## CHLRE_16g659850v5 – Uncharacterized protein, Chlamydomonas reinhardtii

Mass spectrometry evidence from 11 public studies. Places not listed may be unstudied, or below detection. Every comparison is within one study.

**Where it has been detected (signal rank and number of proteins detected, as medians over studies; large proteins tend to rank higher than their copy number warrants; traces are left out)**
* cultured cells | #1600 of 2700 (9 studies, middle half 1200 to 1900)

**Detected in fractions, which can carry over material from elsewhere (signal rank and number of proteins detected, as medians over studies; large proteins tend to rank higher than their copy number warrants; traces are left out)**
* cilia | #300 of 1100 (1 study)

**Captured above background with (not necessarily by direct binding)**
* uL5c-HA pull-down vs untagged control, both after 180 min at 40 °C, in anti-HA pull-downs of plastid ribosomes (uL5c-HA) from Chlamydomonas reinhardtii CC-1690 cells vs anti-HA pull-downs from Chlamydomonas reinhardtii CC-1690 cells without HA-tagged protein: quantified only in L5-HA 180 min heat (n=3)